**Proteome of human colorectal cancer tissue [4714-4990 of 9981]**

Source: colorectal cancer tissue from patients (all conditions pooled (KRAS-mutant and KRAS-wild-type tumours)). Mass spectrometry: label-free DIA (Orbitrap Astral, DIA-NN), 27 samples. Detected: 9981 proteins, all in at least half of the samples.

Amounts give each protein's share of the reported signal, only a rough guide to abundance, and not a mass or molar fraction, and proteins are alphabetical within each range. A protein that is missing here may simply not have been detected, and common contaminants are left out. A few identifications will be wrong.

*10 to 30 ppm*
* A0A0J9YY99 – Ig-like domain-containing protein
* AAAS – Aladin [Q9NRG9]
* ABCC4 – ATP-binding cassette sub-family C member 4 [O15439]
* ACP5 – Tartrate-resistant acid phosphatase type 5 [P13686]
* ACP6 – Lysophosphatidic acid phosphatase type 6 [Q9NPH0]
* ADA2 – Adenosine deaminase 2 [Q9NZK5]
* ADAP1 – Arf-GAP with dual PH domain-containing protein 1 [O75689]
* AGO1 – Protein argonaute-1 [Q9UL18]
* AKR1C2 – Aldo-keto reductase family 1 member C2 [P52895]
* AKT1S1 – Proline-rich AKT1 substrate 1 [Q96B36]
* ALDH3B1 – Aldehyde dehydrogenase family 3 member B1 [P43353]
* AMMECR1 – Nuclear protein AMMECR1 [Q9Y4X0]
* AMPD3 – AMP deaminase 3 [Q01432]
* ANAPC1 – Anaphase-promoting complex subunit 1 [Q9H1A4]
* ANGPTL2 – Angiopoietin-related protein 2 [Q9UKU9]
* ARHGAP32 – Rho GTPase-activating protein 32 [A7KAX9]
* ARHGAP5 – Rho GTPase-activating protein 5 [Q13017]
* ARHGEF18 – Rho guanine nucleotide exchange factor 18 [Q6ZSZ5]
* ARID2 – AT-rich interactive domain-containing protein 2 [Q68CP9]
* ARMC6 – Armadillo repeat-containing protein 6 [Q6NXE6]
* ARRB2 – Beta-arrestin-2 [P32121]
* ATG5 – Autophagy protein 5 [Q9H1Y0]
* ATP8A1 – Phospholipid-transporting ATPase IA [Q9Y2Q0]
* AUP1 – Lipid droplet-regulating VLDL assembly factor AUP1 [Q9Y679]
* B3GAT3 – Galactosylgalactosylxylosylprotein 3-beta-glucuronosyltransferase 3 [O94766]
* B3GNT6 – Acetylgalactosaminyl-O-glycosyl-glycoprotein beta-1,3-N-acetylglucosaminyltransferase [Q6ZMB0]
* BCAR1 – Breast cancer anti-estrogen resistance protein 1 [P56945]
* BCL7C – B-cell CLL/lymphoma 7 protein family member C [Q8WUZ0]
* BLM – RecQ-like DNA helicase BLM [P54132]
* BOLA3 – BolA-like protein 3 [Q53S33]
* BORCS5 – BLOC-1-related complex subunit 5 [Q969J3]
* BSDC1 – BSD domain-containing protein 1 [Q9NW68]
* BTAF1 – TATA-binding protein-associated factor 172 [O14981]
* C11orf96 – Uncharacterized protein C11orf96 [Q7Z7L8]
* C19orf53 – Leydig cell tumor 10 kDa protein homolog [Q9UNZ5]
* CCDC71L – Coiled-coil domain-containing protein 71L [Q8N9Z2]
* CCDC86 – Coiled-coil domain-containing protein 86 [Q9H6F5]
* CD34 – Hematopoietic progenitor cell antigen CD34 [P28906]
* CD82 – CD82 antigen [P27701]
* CDH11 – Cadherin-11 [P55287]
* CFHR5 – Complement factor H-related protein 5 [Q9BXR6]
* CGGBP1 – CGG triplet repeat-binding protein 1 [Q9UFW8]
* CHCHD1 – Small ribosomal subunit protein mS37 [Q96BP2]
* CHCHD10 – Coiled-coil-helix-coiled-coil-helix domain-containing protein 10, mitochondrial [Q8WYQ3]
* CHMP4C – Charged multivesicular body protein 4c [Q96CF2]
* CIAO2A – Cytosolic iron-sulfur assembly component 2A [Q9H5X1]
* CNPY4 – Protein canopy homolog 4 [Q8N129]
* COA5 – Cytochrome c oxidase assembly factor 5 [Q86WW8]
* COMMD3 – COMM domain-containing protein 3 [Q9UBI1]
* COMMD7 – COMM domain-containing protein 7 [Q86VX2]
* COQ8B – Atypical kinase COQ8B, mitochondrial [Q96D53]
* CPN2 – Carboxypeptidase N subunit 2 [P22792]
* CRMP1 – Dihydropyrimidinase-related protein 1 [Q14194]
* CSPG4 – Chondroitin sulfate proteoglycan 4 [Q6UVK1]
* CWC15 – Spliceosome-associated protein CWC15 homolog [Q9P013]
* DDB2 – DNA damage-binding protein 2 [Q92466]
* DDR1 – Epithelial discoidin domain-containing receptor 1 [Q08345]
* DDR2 – Discoidin domain-containing receptor 2 [Q16832]
* DDX54 – ATP-dependent RNA helicase DDX54 [Q8TDD1]
* DNAAF10 – Dynein axonemal assembly factor 10 [Q96MX6]
* DNAH12 – Dynein axonemal heavy chain 12 [Q6ZR08]
* DOCK10 – Dedicator of cytokinesis protein 10 [Q96BY6]
* DPCD – Protein DPCD [Q9BVM2]
* ECE1 – Endothelin-converting enzyme 1 [P42892]
* EDC3 – Enhancer of mRNA-decapping protein 3 [Q96F86]
* EFR3A – Protein EFR3 homolog A [Q14156]
* EMC6 – ER membrane protein complex subunit 6 [Q9BV81]
* ERN2 – Serine/threonine-protein kinase/endoribonuclease IRE2 [Q76MJ5]
* EXOC6 – Exocyst complex component 6 [Q8TAG9]
* EXOSC3 – Exosome complex component RRP40 [Q9NQT5]
* EXOSC4 – Exosome complex component RRP41 [Q9NPD3]
* FABP6 – Gastrotropin [P51161]
* FAM118B – Protein FAM118B [Q9BPY3]
* FAM120C – Constitutive coactivator of PPAR-gamma-like protein 2 [Q9NX05]
* FAM184A – Protein FAM184A [Q8NB25]
* FAM98C – Protein FAM98C [Q17RN3]
* FCGR3A – Low affinity immunoglobulin gamma Fc region receptor III-A [P08637]
* FCSK – L-fucose kinase [Q8N0W3]
* FHIP2A – FHF complex subunit HOOK interacting protein 2A [Q5W0V3]
* FIBP – Acidic fibroblast growth factor intracellular-binding protein [O43427]
* FRMD8 – FERM domain-containing protein 8 [Q9BZ67]
* GAB1 – GRB2-associated-binding protein 1 [Q13480]
* GALNT6 – Polypeptide N-acetylgalactosaminyltransferase 6 [Q8NCL4]
* GATC – Glutamyl-tRNA(Gln) amidotransferase subunit C, mitochondrial [O43716]
* GATM – Glycine amidinotransferase, mitochondrial [P50440]
* GCNT3 – Beta-1,3-galactosyl-O-glycosyl-glycoprotein beta-1,6-N-acetylglucosaminyltransferase 3 [O95395]
* GID8 – Glucose-induced degradation protein 8 homolog [Q9NWU2]
* GIMAP1 – GTPase IMAP family member 1 [Q8WWP7]
* GIT1 – ARF GTPase-activating protein GIT1 [Q9Y2X7]
* GMEB1 – Glucocorticoid modulatory element-binding protein 1 [Q9Y692]
* GMNN – Geminin [O75496]
* GNL2 – Nucleolar GTP-binding protein 2 [Q13823]
* GPD1 – Glycerol-3-phosphate dehydrogenase [NAD(+)], cytoplasmic [P21695]
* GSTT1 – Glutathione S-transferase theta-1 [P30711]
* HDAC2 – Histone deacetylase 2 [Q92769]
* HECW2 – E3 ubiquitin-protein ligase HECW2 [Q9P2P5]
* HIF1AN – Hypoxia-inducible factor 1-alpha inhibitor [Q9NWT6]
* HJURP – Holliday junction recognition protein [Q8NCD3]
* HLA-F – HLA class I histocompatibility antigen, alpha chain F [P30511]
* HSF1 – Heat shock factor protein 1 [Q00613]
* IDUA – Alpha-L-iduronidase [P35475]
* IGF1R – Insulin-like growth factor 1 receptor [P08069]
* IGFALS – Insulin-like growth factor-binding protein complex acid labile subunit [P35858]
* IGHV3-35 – Probable non-functional immunoglobulin heavy variable 3-35 [A0A0C4DH35]
* IKBKG – NF-kappa-B essential modulator [Q9Y6K9]
* INTS6L – Integrator complex subunit 6-like [Q5JSJ4]
* IRF9 – Interferon regulatory factor 9 [Q00978]
* ISCA2 – Iron-sulfur cluster assembly 2 homolog, mitochondrial [Q86U28]
* ISY1 – Pre-mRNA-splicing factor ISY1 homolog [Q9ULR0]
* ITFG1 – T-cell immunomodulatory protein [Q8TB96]
* ITGA11 – Integrin alpha-11 [Q9UKX5]
* ITGA4 – Integrin alpha-4 [P13612]
* ITGAX – Integrin alpha-X [P20702]
* ITM2B – Integral membrane protein 2B [Q9Y287]
* JAM3 – Junctional adhesion molecule C [Q9BX67]
* KAT8 – Histone acetyltransferase KAT8 [Q9H7Z6]
* KBTBD11 – Kelch repeat and BTB domain-containing protein 11 [O94819]
* KIFBP – KIF-binding protein [Q96EK5]
* KLF5 – Krueppel-like factor 5 [Q13887]
* LAMA3 – Laminin subunit alpha-3 [Q16787]
* LAMC2 – Laminin subunit gamma-2 [Q13753]
* LANCL2 – LanC-like protein 2 [Q9NS86]
* LARP4 – La-related protein 4 [Q71RC2]
* LEO1 – RNA polymerase-associated protein LEO1 [Q8WVC0]
* LIMK2 – LIM domain kinase 2 [P53671]
* MAD1L1 – Mitotic spindle assembly checkpoint protein MAD1 [Q9Y6D9]
* MAN2B2 – Epididymis-specific alpha-mannosidase [Q9Y2E5]
* MAP2K7 – Dual specificity mitogen-activated protein kinase kinase 7 [O14733]
* MAP3K2 – Mitogen-activated protein kinase kinase kinase 2 [Q9Y2U5]
* MB – Myoglobin [P02144]
* MBP – Myelin basic protein [P02686]
* MCAT – Malonyl-CoA-acyl carrier protein transacylase, mitochondrial [Q8IVS2]
* MCUR1 – Mitochondrial calcium uniporter regulator 1 [Q96AQ8]
* MET – Hepatocyte growth factor receptor [P08581]
* MINDY3 – Ubiquitin carboxyl-terminal hydrolase MINDY-3 [Q9H8M7]
* MIOS – GATOR2 complex protein MIOS [Q9NXC5]
* MLST8 – Target of rapamycin complex subunit LST8 [Q9BVC4]
* MOCS3 – Adenylyltransferase and sulfurtransferase MOCS3 [O95396]
* MOV10 – Helicase MOV-10 [Q9HCE1]
* MPC1 – Mitochondrial pyruvate carrier 1 [Q9Y5U8]
* MRPL27 – Large ribosomal subunit protein bL27m [Q9P0M9]
* MRPL32 – Large ribosomal subunit protein bL32m [Q9BYC8]
* MRPS21 – Small ribosomal subunit protein bS21m [P82921]
* MSRB3 – Methionine-R-sulfoxide reductase B3 [Q8IXL7]
* MTFP1 – Mitochondrial fission process protein 1 [Q9UDX5]
* MTIF3 – Translation initiation factor IF-3, mitochondrial [Q9H2K0]
* NCAM1 – Neural cell adhesion molecule 1 [P13591]
* NCAPD3 – Condensin-2 complex subunit D3 [P42695]
* NFATC2IP – NFATC2-interacting protein [Q8NCF5]
* NFYB – Nuclear transcription factor Y subunit beta [P25208]
* NGLY1 – Peptide-N(4)-(N-acetyl-beta-glucosaminyl)asparagine amidase [Q96IV0]
* NHEJ1 – Non-homologous end-joining factor 1 [Q9H9Q4]
* NIPBL – Nipped-B-like protein [Q6KC79]
* NOL10 – Nucleolar protein 10 [Q9BSC4]
* NSD1 – Histone-lysine N-methyltransferase, H3 lysine-36 specific [Q96L73]
* NT5DC3 – 5'-nucleotidase domain-containing protein 3 [Q86UY8]
* NUFIP2 – FMR1-interacting protein NUFIP2 [Q7Z417]
* OTULIN – Ubiquitin thioesterase otulin [Q96BN8]
* OXR1 – Oxidation resistance protein 1 [Q8N573]
* PAIP2 – Polyadenylate-binding protein-interacting protein 2 [Q9BPZ3]
* PANK4 – 4'-phosphopantetheine phosphatase [Q9NVE7]
* PBRM1 – Protein polybromo-1 [Q86U86]
* PDE4DIP – Phosphodiesterase 4D interacting protein [A0A994J5E0]
* PDRG1 – p53 and DNA damage-regulated protein 1 [Q9NUG6]
* PDXP – Chronophin [Q96GD0]
* PET100 – Protein PET100 homolog, mitochondrial [P0DJ07]
* PEX5 – Peroxisomal targeting signal 1 receptor [P50542]
* PHAX – Phosphorylated adapter RNA export protein [Q9H814]
* PIK3C2B – Phosphatidylinositol 4-phosphate 3-kinase C2 domain-containing subunit beta [O00750]
* PLD1 – Phospholipase D1 [Q13393]
* PLEKHA5 – Pleckstrin homology domain-containing family A member 5 [Q9HAU0]
* PMM1 – Phosphomannomutase 1 [Q92871]
* PODN – Podocan [Q7Z5L7]
* POFUT2 – GDP-fucose protein O-fucosyltransferase 2 [Q9Y2G5]
* PON3 – Serum paraoxonase/lactonase 3 [Q15166]
* PPAN – Suppressor of SWI4 1 homolog [Q9NQ55]
* PPFIA3 – Liprin-alpha-3 [O75145]
* PPIP5K2 – Inositol hexakisphosphate and diphosphoinositol-pentakisphosphate kinase 2 [O43314]
* PPP1R14A – Protein phosphatase 1 regulatory subunit 14A [Q96A00]
* PREPL – Prolyl endopeptidase-like [Q4J6C6]
* PRKCB – Protein kinase C beta type [P05771]
* PRUNE1 – Exopolyphosphatase PRUNE1 [Q86TP1]
* PSMG4 – Proteasome assembly chaperone 4 [Q5JS54]
* PTCD1 – Pentatricopeptide repeat-containing protein 1, mitochondrial [O75127]
* QSOX2 – Sulfhydryl oxidase 2 [Q6ZRP7]
* QTRT2 – Queuine tRNA-ribosyltransferase accessory subunit 2 [Q9H974]
* RAMAC – RNA guanine-N7 methyltransferase activating subunit [Q9BTL3]
* RASA1 – Ras GTPase-activating protein 1 [P20936]
* RASAL3 – RAS protein activator like-3 [Q86YV0]
* RB1 – Retinoblastoma-associated protein [P06400]
* RBFOX2 – RNA binding protein fox-1 homolog 2 [A0A8Q3WKT3]
* RBKS – Ribokinase [Q9H477]
* RBM15 – RNA-binding protein 15 [Q96T37]
* RBM45 – RNA-binding protein 45 [Q8IUH3]
* RCOR1 – REST corepressor 1 [Q9UKL0]
* REL – Proto-oncogene c-Rel [Q04864]
* RIPK3 – Receptor-interacting serine/threonine-protein kinase 3 [Q9Y572]
* RNF31 – E3 ubiquitin-protein ligase RNF31 [Q96EP0]
* RPP25 – Ribonuclease P protein subunit p25 [Q9BUL9]
* RRP15 – RRP15-like protein [Q9Y3B9]
* SAMD9 – Sterile alpha motif domain-containing protein 9 [Q5K651]
* SBSPON – Somatomedin-B and thrombospondin type-1 domain-containing protein [Q8IVN8]
* SCAF8 – SR-related and CTD-associated factor 8 [Q9UPN6]
* SCD – Stearoyl-CoA desaturase [O00767]
* SCGN – Secretagogin [O76038]
* SDAD1 – Protein SDA1 homolog [Q9NVU7]
* SELENOS – Selenoprotein S [Q9BQE4]
* SEPTIN1 – Septin-1 [Q8WYJ6]
* SERF2 – Small EDRK-rich factor 2 [P84101]
* SERPINB7 – Serpin B7 [O75635]
* SH2D4A – SH2 domain-containing protein 4A [Q9H788]
* SHANK3 – SH3 and multiple ankyrin repeat domains protein 3 [Q9BYB0]
* SIGIRR – Single Ig IL-1-related receptor [Q6IA17]
* SIK2 – Serine/threonine-protein kinase SIK2 [Q9H0K1]
* SLC17A5 – Sialin [Q9NRA2]
* SLC26A2 – Sulfate transporter [P50443]
* SLC4A2 – Anion exchange protein 2 [P04920]
* SLC4A4 – Electrogenic sodium bicarbonate cotransporter 1 [Q9Y6R1]
* SMNDC1 – Survival of motor neuron-related-splicing factor 30 [O75940]
* SMPDL3A – Cyclic GMP-AMP phosphodiesterase SMPDL3A [Q92484]
* SMYD5 – Protein-lysine N-trimethyltransferase SMYD5 [Q6GMV2]
* SNX15 – Sorting nexin-15 [Q9NRS6]
* SOAT1 – Sterol O-acyltransferase 1 [P35610]
* SP1 – Transcription factor Sp1 [P08047]
* SREK1 – Splicing regulatory glutamine/lysine-rich protein 1 [Q8WXA9]
* SS18 – Protein SSXT [Q15532]
* STAMBPL1 – AMSH-like protease [Q96FJ0]
* STARD9 – StAR-related lipid transfer protein 9 [Q9P2P6]
* STK25 – Serine/threonine-protein kinase 25 [O00506]
* STX18 – Syntaxin-18 [Q9P2W9]
* STX8 – Syntaxin-8 [Q9UNK0]
* STXBP6 – Syntaxin-binding protein 6 [Q8NFX7]
* SUMF1 – Formylglycine-generating enzyme [Q8NBK3]
* SUN1 – SUN domain-containing protein 1 [O94901]
* TARBP1 – tRNA (guanosine(18)-2'-O)-methyltransferase TARBP1 [Q13395]
* TBCEL – Tubulin-specific chaperone cofactor E-like protein [Q5QJ74]
* TERF2 – Telomeric repeat-binding factor 2 [Q15554]
* THOC6 – THO complex subunit 6 [Q86W42]
* TIMM10B – Mitochondrial import inner membrane translocase subunit Tim10 B [Q9Y5J6]
* TK1 – Thymidine kinase, cytosolic [P04183]
* TMED1 – Transmembrane emp24 domain-containing protein 1 [Q13445]
* TMEM192 – Transmembrane protein 192 [Q8IY95]
* TMF1 – TATA element modulatory factor [P82094]
* TNFAIP8 – Tumor necrosis factor alpha-induced protein 8 [O95379]
* TNS2 – Tensin-2 [Q63HR2]
* TOR1A – Torsin-1A [O14656]
* TOR2A – Torsin-2A [Q5JU69]
* TOR4A – Torsin-4A [Q9NXH8]
* TP53BP2 – Apoptosis-stimulating of p53 protein 2 [Q13625]
* TRAPPC10 – Trafficking protein particle complex subunit 10 [P48553]
* TRIAP1 – TP53-regulated inhibitor of apoptosis 1 [O43715]
* TRIM26 – Tripartite motif-containing protein 26 [Q12899]
* TRIM29 – Tripartite motif-containing protein 29 [Q14134]
* TRIM47 – E3 ubiquitin-protein ligase TRIM47 [Q96LD4]
* TRIO – Triple functional domain protein [O75962]
* TSPAN33 – Tetraspanin-33 [Q86UF1]
* UBAP2 – Ubiquitin-associated protein 2 [Q5T6F2]
* UBE2B – Ubiquitin-conjugating enzyme E2 B [P63146]
* UBE2G1 – Ubiquitin-conjugating enzyme E2 G1 [P62253]
* UBR7 – Putative E3 ubiquitin-protein ligase UBR7 [Q8N806]
* UGT2A3 – UDP-glucuronosyltransferase 2A3 [Q6UWM9]
* UNC13B – Protein unc-13 homolog B [O14795]
* UPP1 – Uridine phosphorylase 1 [Q16831]
* VAV1 – Proto-oncogene vav [P15498]
* VPS37C – Vacuolar protein sorting-associated protein 37C [A5D8V6]
* VPS39 – Vam6/Vps39-like protein [Q96JC1]
* WASHC2A – WASH complex subunit 2A [Q641Q2]
* WDR3 – WD repeat-containing protein 3 [Q9UNX4]
* WDR37 – WD repeat-containing protein 37 [Q9Y2I8]
* WDR4 – tRNA (guanine-N(7)-)-methyltransferase non-catalytic subunit WDR4 [P57081]
* WFS1 – Wolframin [O76024]
* WIPI1 – WD repeat domain phosphoinositide-interacting protein 1 [Q5MNZ9]
* WLS – Protein wntless homolog [Q5T9L3]
* YIF1A – Protein YIF1A [O95070]
* ZBTB8OS – Protein archease [Q8IWT0]
* ZC3H4 – Zinc finger CCCH domain-containing protein 4 [Q9UPT8]
* ZNF185 – Zinc finger protein 185 [O15231]